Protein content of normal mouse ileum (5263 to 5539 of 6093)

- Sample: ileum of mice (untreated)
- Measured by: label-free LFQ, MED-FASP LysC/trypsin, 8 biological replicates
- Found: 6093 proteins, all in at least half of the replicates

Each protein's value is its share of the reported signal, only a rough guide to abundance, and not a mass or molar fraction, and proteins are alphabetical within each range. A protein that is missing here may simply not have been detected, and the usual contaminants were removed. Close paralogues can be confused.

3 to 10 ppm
2700097O09Rik (RIKEN cDNA 2700097O09 gene) [Q6PGK3]; Abca3 (Phospholipid-transporting ATPase ABCA3) [Q8R420]; Abcc10 (ATP-binding cassette sub-family C member 10) [Q8R4P9]; Abhd5 (1-acylglycerol-3-phosphate O-acyltransferase ABHD5) [Q9DBL9]; Acot4 (Peroxisomal succinyl-coenzyme A thioesterase) [Q8BWN8]; Adar (Double-stranded RNA-specific adenosine deaminase) [Q99MU3]; Aga (N(4)-(beta-N-acetylglucosaminyl)-L-asparaginase) [Q64191]; Alg12 (Dol-P-Man:Man(7)GlcNAc(2)-PP-Dol alpha-1,6-mannosyltransferase) [Q8VDB2].
Alg6 (Dolichyl pyrophosphate Man9GlcNAc2 alpha-1,3-glucosyltransferase) [Q3TAE8]; Alpl (Alkaline phosphatase, tissue-nonspecific isozyme) [P09242]; Ambra1 (Activating molecule in BECN1-regulated autophagy protein 1) [A2AH22]; Ankh (Mineralization regulator ANKH) [Q9JHZ2]; Ankib1 (Ankyrin repeat and IBR domain-containing protein 1) [Q6ZPS6]; Ano1 (Anoctamin-1) [Q8BHY3]; Antkmt (Adenine nucleotide translocase lysine N-methyltransferase) [Q501J2]; Apc (Adenomatous polyposis coli protein) [Q61315].
Apip (Methylthioribulose-1-phosphate dehydratase) [Q9WVQ5]; Aplp2 (Amyloid beta precursor like protein 2) [Q06335]; Arih2 (E3 ubiquitin-protein ligase ARIH2) [Q9Z1K6]; Arvcf (Splicing regulator ARVCF) [P98203]; Ascc2 (Activating signal cointegrator 1 complex subunit 2) [Q91WR3]; Atxn3 (Ataxin-3) [Q9CVD2]; Bad (Bcl2-associated agonist of cell death) [Q61337]; Bcl7c (B-cell CLL/lymphoma 7 protein family member C) [O08664].
Bet1 (BET1 homolog) [O35623]; Bet1l (BET1-like protein) [O35153]; Bfar (Bifunctional apoptosis regulator) [Q8R079]; Bola1 (BolA-like protein 1) [Q9D8S9]; Brd3 (Bromodomain-containing protein 3) [Q8K2F0]; Brd9 (Bromodomain-containing protein 9) [Q3UQU0]; Bsdc1 (BSD domain-containing protein 1) [Q80Y55]; C5ar1 (C5a anaphylatoxin chemotactic receptor 1) [P30993].
Camk1 (Calcium/calmodulin-dependent protein kinase type 1) [Q91YS8]; Casd1 (N-acetylneuraminate (7)9-O-acetyltransferase) [Q7TN73]; Caskin2 (Caskin-2) [Q8VHK1]; Ccdc51 (Mitochondrial potassium channel) [Q3URS9]; Ccny (Cyclin-Y) [Q8BGU5]; Cd48 (CD48 antigen) [P18181]; Cdan1 (Codanin-1) [Q8CC12]; Cdc40 (Pre-mRNA-processing factor 17) [Q9DC48].
Cdc42ep4 (Cdc42 effector protein 4) [Q9JM96]; Cdc42se2 (CDC42 small effector protein 2) [Q8BGH7]; Cdk4 (Cyclin-dependent kinase 4) [P30285]; Cep43 (Centrosomal protein 43) [Q66JX5]; Cetn2 (Centrin-2) [Q9R1K9]; Cftr (Cystic fibrosis transmembrane conductance regulator) [P26361]; Chlsn (Cholesin) [Q9CXL3]; Cmtm6 (CKLF-like MARVEL transmembrane domain-containing protein 6) [Q9CZ69].
Cnep1r1 (Nuclear envelope phosphatase-regulatory subunit 1) [Q3UJ81]; Coa7 (Cytochrome c oxidase assembly factor 7) [Q921H9]; Commd7 (COMM domain-containing protein 7) [Q8BG94]; Commd8 (COMM domain-containing protein 8) [Q9CZG3]; Cop1 (E3 ubiquitin-protein ligase COP1) [Q9R1A8]; Copz2 (Coatomer subunit zeta-2) [Q9JHH9]; Coq7 (NADPH-dependent 3-demethoxyubiquinone 3-hydroxylase, mitochondrial) [P97478]; Coq8a (Atypical kinase COQ8A, mitochondrial) [Q60936].
Cpsf4 (Cleavage and polyadenylation specificity factor subunit 4) [Q8BQZ5]; Creg1 (Protein CREG1) [O88668]; Crtc3 (CREB-regulated transcription coactivator 3) [Q91X84]; Ctu2 (Cytoplasmic tRNA 2-thiolation protein 2) [Q3U308]; Cwf19l1 (CWF19-like protein 1) [Q8CI33]; Cx3cl1 (Fractalkine) [O35188]; Daglb (Diacylglycerol lipase-beta) [Q91WC9]; Dapk2 (Death-associated protein kinase 2) [Q8VDF3].
Dcp1a (mRNA-decapping enzyme 1A) [Q91YD3]; Derl2 (Derlin-2) [Q8BNI4]; Dffa (DNA fragmentation factor subunit alpha) [O54786]; Dhx35 (Probable ATP-dependent RNA helicase DHX35) [A2ACQ1]; Dio1 (Type I iodothyronine deiodinase) [Q61153]; Dohh (Deoxyhypusine hydroxylase) [Q99LN9]; Dpp8 (Dipeptidyl peptidase 8) [Q80YA7]; Edc3 (Enhancer of mRNA-decapping protein 3) [Q8K2D3].
Ehf (ETS homologous factor) [O70273]; Ehmt1 (Histone-lysine N-methyltransferase EHMT1) [Q5DW34]; Eif2d (Eukaryotic translation initiation factor 2D) [Q61211]; Elmo2 (Engulfment and cell motility protein 2) [Q8BHL5]; Eogt (EGF domain-specific O-linked N-acetylglucosamine transferase) [Q8BYW9]; Ercc4 (DNA repair endonuclease XPF) [Q9QZD4]; Etv6 (Transcription factor ETV6) [P97360]; Fabp1 (Fatty acid-binding protein, liver) [P12710].
Fam76b (Protein FAM76B) [Q80XP8]; Fbxo7 (F-box only protein 7) [Q3U7U3]; Fbxw11 (F-box/WD repeat-containing protein 11) [Q5SRY7]; Flvcr1 (Choline/ethanolamine transporter FLVCR1) [B2RXV4]; Fmnl2 (Formin-like protein 2) [A2APV2]; Fndc3b (Fibronectin type III domain-containing protein 3B) [Q6NWW9]; Fry (Protein furry homolog) [E9Q8I9]; Fut4 (Alpha-(1,3)-fucosyltransferase 4) [Q11127].
Fxyd3 (FXYD domain-containing ion transport regulator 3) [Q61835]; Fyb1 (FYN-binding protein 1) [O35601]; Gap43 (Neuromodulin) [P06837]; Gatm (Glycine amidinotransferase, mitochondrial) [Q9D964]; Gba2 (Non-lysosomal glucosylceramidase) [Q69ZF3]; Ggps1 (Geranylgeranyl pyrophosphate synthase) [Q9WTN0]; Gimap7 (GTPase, IMAP family member 7) [Q8R379]; Git2 (ARF GTPase-activating protein GIT2) [Q9JLQ2].
Gle1 (mRNA export factor GLE1) [Q8R322]; Gm21992 (RNA-binding protein 14) [F7BGR7]; Gm56451 (Predicted gene, 56451) [A0A338P6I9]; Gprc5a (Retinoic acid-induced protein 3) [Q8BHL4]; Gramd2b (GRAM domain-containing protein 2B) [Q6PEM6]; Gtf3c4 (General transcription factor 3C polypeptide 4) [Q8BMQ2]; H2-Q7/H2-Q8/H2-Q9 (H-2 class I histocompatibility antigen, Q7 alpha chain) [P14429]; Hacl1 (2-hydroxyacyl-CoA lyase 1) [Q9QXE0].
Hemk2 (Methyltransferase HEMK2) [Q6SKR2]; Hif1an (Hypoxia-inducible factor 1-alpha inhibitor) [Q8BLR9]; Hltf (Helicase-like transcription factor) [Q6PCN7]; Hnf1a (Hepatocyte nuclear factor 1-alpha) [P22361]; Hscb (Iron-sulfur cluster co-chaperone protein HscB) [Q8K3A0]; Hspb8 (Heat shock protein beta-8) [Q9JK92]; Ica1 (Islet cell autoantigen 1) [P97411]; Ifit3 (Interferon-induced protein with tetratricopeptide repeats 3) [Q64345].
Ifngr1 (Interferon gamma receptor 1) [P15261]; Igkv2-109 (Ig kappa chain V-II region 17S29.1) [P03976]; Igsf9 (Protein turtle homolog A) [Q05BQ1]; Inava (Innate immunity activator protein) [Q7TN12]; Ino80d (INO80 complex subunit D) [Q66JY2]; Inpp5k (Inositol polyphosphate 5-phosphatase K) [Q8C5L6]; Iqgap3 (IQ motif containing GTPase activating protein 3) [F8VQ29]; Irf2bpl (Probable E3 ubiquitin-protein ligase IRF2BPL) [Q8K3X4].
Islr (Immunoglobulin superfamily containing leucine-rich repeat protein) [Q6GU68]; Itga9 (Integrin alpha-9) [B8JK39]; Jmjd6 (Bifunctional arginine demethylase and lysyl-hydroxylase JMJD6) [Q9ERI5]; Jund (Transcription factor JunD) [P15066]; Kank3 (KN motif and ankyrin repeat domain-containing protein 3) [Q9Z1P7]; Kctd5 (BTB/POZ domain-containing protein KCTD5) [Q8VC57]; Kiaa0513 (Uncharacterized protein KIAA0513) [Q8R0A7]; Kif21b (Kinesin-like protein KIF21B) [Q9QXL1].
Kmt2d (Histone-lysine N-methyltransferase 2D) [Q6PDK2]; Lcn2 (Neutrophil gelatinase-associated lipocalin) [P11672]; Letmd1 (LETM1 domain-containing protein 1) [Q924L1]; Mab21l4 (Protein mab-21-like 4) [Q8CEZ4]; Map3k2 (Mitogen-activated protein kinase kinase kinase 2) [Q61083]; Map3k4 (Mitogen-activated protein kinase kinase kinase 4) [O08648]; Map3k5 (Mitogen-activated protein kinase kinase kinase 5) [O35099]; Mbd3 (Methyl-CpG-binding domain protein 3) [Q9Z2D8].
Mcrip2 (MAPK regulated corepressor interacting protein 2) [Q9CQB2]; Med17 (Mediator of RNA polymerase II transcription subunit 17) [Q8VCD5]; Med30 (Mediator of RNA polymerase II transcription subunit 30) [Q9CQI9]; Mief1 (Mitochondrial dynamics protein MID51) [Q8BGV8]; Mlkl (Mixed lineage kinase domain-like protein) [Q9D2Y4]; Mlst8 (Target of rapamycin complex subunit LST8) [Q9DCJ1]; Mpg (DNA-3-methyladenine glycosylase) [Q04841]; Mpo (Myeloperoxidase) [P11247].
Mtmr6 (Phosphatidylinositol-3,5-bisphosphate 3-phosphatase MTMR6) [Q8VE11]; Mzt2 (Mitotic-spindle organizing protein 2) [Q9CQ25]; Naa40 (N-alpha-acetyltransferase 40) [Q8VE10]; Naip5 (Baculoviral IAP repeat-containing protein 1e) [Q9R016]; Ncf4 (Neutrophil cytosol factor 4) [P97369]; Ndufaf5 (Arginine-hydroxylase NDUFAF5, mitochondrial) [A2APY7]; Nexn (Nexilin) [Q7TPW1]; Nfia (Nuclear factor 1 A-type) [Q02780].
Nfya (Nuclear transcription factor Y subunit alpha) [P23708]; Nmt2 (Glycylpeptide N-tetradecanoyltransferase 2) [O70311]; Nol3 (Nucleolar protein 3) [Q9D1X0]; Nop14 (Nucleolar protein 14) [Q8R3N1]; Nostrin (Nostrin) [Q6WKZ7]; Nrf1 (Nuclear respiratory factor 1) [Q9WU00]; Nrp1 (Neuropilin-1) [P97333]; Nrp2 (Neuropilin-2) [O35375].
Nsd3 (Histone-lysine N-methyltransferase NSD3) [Q6P2L6]; Oard1 (ADP-ribose glycohydrolase OARD1) [Q8R5F3]; Ogfod3 (2-oxoglutarate and iron-dependent oxygenase domain-containing protein 3) [Q9D136]; Osbpl10 (Oxysterol-binding protein-related protein 10) [S4R1M9]; Osbpl2 (Oxysterol-binding protein-related protein 2) [Q8BX94]; Otulin (Ubiquitin thioesterase otulin) [Q3UCV8]; P3h3 (Prolyl 3-hydroxylase 3) [Q8CG70]; Pan2 (PAN2-PAN3 deadenylation complex catalytic subunit Pan2) [Q8BGF7].
Pard3b (Partitioning defective 3 homolog B) [Q9CSB4]; Pcnt (Pericentrin) [P48725]; Pctp (Phosphatidylcholine transfer protein) [P53808]; Pdgfra (Platelet-derived growth factor receptor alpha) [P26618]; Pdss2 (All trans-polyprenyl-diphosphate synthase PDSS2) [Q33DR3]; Pex1 (Peroxisomal ATPase PEX1) [Q5BL07]; Pfn2 (Profilin-2) [Q9JJV2]; Phf6 (PHD finger protein 6) [Q9D4J7].
Phkg2 (Phosphorylase b kinase gamma catalytic chain, liver/testis isoform) [Q9DB30]; Pias1 (E3 SUMO-protein ligase PIAS1) [O88907]; Pkd2 (Polycystin-2) [O35245]; Plek (Pleckstrin) [Q9JHK5]; Pnkd (Probable thioesterase PNKD) [Q69ZP3]; Pnpla8 (Calcium-independent phospholipase A2-gamma) [Q8K1N1]; Podn (Podocan) [Q7TQ62]; Pola2 (DNA polymerase alpha subunit B) [P33611].
Pole3 (DNA polymerase epsilon subunit 3) [Q9JKP7]; Polr1a (DNA-directed RNA polymerase I subunit RPA1) [O35134]; Ppfibp2 (Liprin-beta-2) [O35711]; Ppic (Peptidyl-prolyl cis-trans isomerase C) [P30412]; Ppl (Periplakin) [Q9R269]; Ppm1f (Protein phosphatase 1F) [Q8CGA0]; Ppp1r14b (Protein phosphatase 1 regulatory subunit 14B) [Q62084]; Prr14 (Proline-rich protein 14) [Q7TPN9].
Ptdss1 (Phosphatidylserine synthase 1) [Q99LH2]; Ptp4a1 (Protein tyrosine phosphatase type IVA 1) [Q63739]; Ptprcap (Protein tyrosine phosphatase receptor type C-associated protein) [Q64697]; Ptprj (Receptor-type tyrosine-protein phosphatase eta) [Q64455]; Pxmp4 (Peroxisomal membrane protein 4) [Q9JJW0]; Q3TQI7 (Splicing factor C9orf78 homolog); Rab19 (Ras-related protein Rab-19) [P35294]; Ralgapa1 (Ral GTPase-activating protein subunit alpha-1) [Q6GYP7].
Ramac (RNA guanine-N7 methyltransferase activating subunit) [Q9CQY2]; Rap1gap (Rap1 GTPase-activating protein 1) [A2ALS5]; Rasa3 (Ras GTPase-activating protein 3) [Q60790]; Rbm19 (Probable RNA-binding protein 19) [Q8R3C6]; Rbp4 (Retinol-binding protein 4) [Q00724]; Rcsd1 (CapZ-interacting protein) [Q3UZA1]; Rdh10 (Retinol dehydrogenase 10) [Q8VCH7]; Rflnb (Refilin-B) [Q5SVD0].
Rictor (Rapamycin-insensitive companion of mTOR) [Q6QI06]; Rida (2-iminobutanoate/2-iminopropanoate deaminase) [P52760]; Ripor1 (Rho family-interacting cell polarization regulator 1) [Q68FE6]; Rnf6 (E3 ubiquitin-protein ligase RNF6) [Q9DBU5]; Rnft1 (E3 ubiquitin-protein ligase RNFT1) [Q9DCN7]; Rngtt (mRNA-capping enzyme) [O55236]; Rpl7l1 (Large ribosomal subunit protein uL30-like 1) [Q9D8M4]; Rpp38 (Ribonuclease P protein subunit p38) [Q80UU2].
Rprd1a (Regulation of nuclear pre-mRNA domain-containing protein 1A) [Q8VDS4]; Rps6kb2 (Ribosomal protein S6 kinase beta-2) [Q9Z1M4]; Rpusd4 (Pseudouridylate synthase RPUSD4, mitochondrial) [Q9CWX4]; Rspry1 (RING finger and SPRY domain-containing protein 1) [Q8BVR6]; S100a14 (Protein S100-A14) [Q9D2Q8]; S100a16 (Protein S100-A16) [Q9D708]; Saa4 (Serum amyloid A-4 protein) [P31532]; Samd4b (Protein Smaug homolog 2) [Q80XS6].
Sec16b (Protein transport protein Sec16B) [Q91XT4]; Serf2 (Small EDRK-rich factor 2) [P84102]; Serpinb6b (NK13) [O08804]; Sipa1l1 (Signal-induced proliferation-associated 1-like protein 1) [Q8C0T5]; Sirt1 (NAD-dependent protein deacetylase sirtuin-1) [Q923E4]; Sirt5 (NAD-dependent protein deacylase sirtuin-5, mitochondrial) [Q8K2C6]; Slc23a2 (Solute carrier family 23 member 2) [Q9EPR4]; Slc6a14 (Sodium- and chloride-dependent neutral and basic amino acid transporter B(0+)) [Q9JMA9].
Smad3 (Mothers against decapentaplegic homolog 3) [Q8BUN5]; Smarcad1 (SWI/SNF-related matrix-associated actin-dependent regulator of chromatin subfamily A containing DEAD/H box 1) [Q04692]; Smg8 (Nonsense-mediated mRNA decay factor SMG8) [Q8VE18]; Smim22 (Small integral membrane protein 22) [V9GXA9]; Spink1 (Serine protease inhibitor Kazal-type 1) [P09036]; Sqstm1 (Sequestosome-1) [Q64337]; Srgap2 (SLIT-ROBO Rho GTPase-activating protein 2) [Q91Z67]; St6galnac2 (Alpha-N-acetylgalactosaminide alpha-2,6-sialyltransferase 2) [P70277].
Stx3 (Syntaxin-3) [Q64704]; Syp (Synaptophysin) [Q62277]; Tbc1d2 (TBC1 domain family member 2A) [B1AVH7]; Thada (tRNA (32-2'-O)-methyltransferase regulator THADA) [A8C756]; Themis3 (Protein THEMIS3) [Q9CU24]; Tifa (TRAF-interacting protein with FHA domain-containing protein A) [Q793I8]; Timm10b (Mitochondrial import inner membrane translocase subunit Tim10 B) [Q9WV96]; Tma16 (Translation machinery-associated protein 16) [Q9CR02].
Tmco3 (Transmembrane and coiled-coil domain-containing protein 3) [Q8BH01]; Tmem106b (Transmembrane protein 106B) [Q80X71]; Tmem129 (E3 ubiquitin-protein ligase TM129) [Q8K304]; Tmem143 (Transmembrane protein 143) [Q8VD26]; Tmem181a (Transmembrane protein 181A) [Q3U3W2]; Tmem59 (Transmembrane protein 59) [Q9QY73]; Tmem87b (Transmembrane protein 87B) [Q8BKU8]; Tomm40l (Mitochondrial import receptor subunit TOM40B) [Q9CZR3].
Tor3a (Torsin-3A) [Q9ER38]; Traf6 (TNF receptor-associated factor 6) [P70196]; Trim33 (E3 ubiquitin-protein ligase TRIM33) [Q99PP7]; Trim36 (E3 ubiquitin-protein ligase Trim36) [Q80WG7]; Trip6 (Thyroid receptor-interacting protein 6) [Q9Z1Y4]; Ttc19 (Tetratricopeptide repeat protein 19, mitochondrial) [Q8CC21]; Tubb4a (Tubulin beta-4A chain) [Q9D6F9]; Txndc9 (Thioredoxin domain-containing protein 9) [Q9CQ79].
Tysnd1 (Peroxisomal leader peptide-processing protease) [Q9DBA6]; Ube2c (Ubiquitin-conjugating enzyme E2 C) [Q9D1C1]; Ube2e1/Ube2e2/Ube2e3 (Ubiquitin-conjugating enzyme E2 E1) [P52482]; Ugt2a3 (UDP-glucuronosyltransferase 2A3) [Q8BWQ1]; Urah (5-hydroxyisourate hydrolase) [Q9CRB3]; Utp3 (Something about silencing protein 10) [Q9JI13]; Wdr45b (WD repeat domain phosphoinositide-interacting protein 3) [Q9CR39]; Xrcc1 (DNA repair protein XRCC1) [Q60596].
Xylb (Xylulose kinase) [Q3TNA1]; Zfand2b (AN1-type zinc finger protein 2B) [Q91X58]; Zfand6 (AN1-type zinc finger protein 6) [Q9DCH6]; Zfyve27 (Protrudin) [Q3TXX3]; Znf830 (Zinc finger protein 830) [Q8R1N0].